# NCU11370 6-phosphogluconate dehydrogenase 2 in Neurospora crassa

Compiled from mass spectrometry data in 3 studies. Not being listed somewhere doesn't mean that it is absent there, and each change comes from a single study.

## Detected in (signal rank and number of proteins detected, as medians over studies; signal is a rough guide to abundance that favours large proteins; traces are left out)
- mycelium	rank 1000 of 3600 (1 study)
- conidia	rank 1000 of 3600 (1 study)
- cultured cells	rank 1200 of 3200 (2 studies, 1100 to 1300)